# PA4079 – Probable dehydrogenase, Pseudomonas aeruginosa [Q9HWU9]

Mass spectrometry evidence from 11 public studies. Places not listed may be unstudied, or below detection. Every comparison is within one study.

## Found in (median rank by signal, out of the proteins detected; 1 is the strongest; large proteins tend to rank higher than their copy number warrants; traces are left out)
cultured cells; #900 of 2800 (9 studies, middle half 850 to 1200)
cultured cells (Pseudomonas aeruginosa with Pseudomonas phage phiKZ); #1800 of 3300 (1 study)
cultured cells (Pseudomonas aeruginosa with Pseudomonas phage WCHPA-P1); #2300 of 3400 (1 study)

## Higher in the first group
hydrogen peroxide (2 h) vs untreated 2 h control, in Pseudomonas aeruginosa clinical isolate LESB58 grown in cation-adjusted Mueller-Hinton broth: 1.5× (n=4)

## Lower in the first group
carbenicillin (4 h) vs untreated 4 h control, in Pseudomonas aeruginosa clinical isolate LESB58 grown in cation-adjusted Mueller-Hinton broth: 2.1× (n=4)
oxaborole-resistant mutant 5 vs wild type, in Pseudomonas aeruginosa cultured in LB medium to early stationary phase: 1.7× (n=4)
oxaborole-resistant mutant 10 vs wild type, in Pseudomonas aeruginosa cultured in LB medium to early stationary phase: 1.6× (n=4)
oxaborole-resistant mutant 11 vs wild type, in Pseudomonas aeruginosa cultured in LB medium to early stationary phase: 1.5× (n=4)

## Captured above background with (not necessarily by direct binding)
heme probe IW02 vs DMSO, in probe-labelled, biotin-enriched proteins from Pseudomonas aeruginosa PAO1 cells: 2.1× (n=4)
heme probe IW28 vs DMSO, in probe-labelled, biotin-enriched proteins from Pseudomonas aeruginosa PAO1 cells: 2.4× (n=4)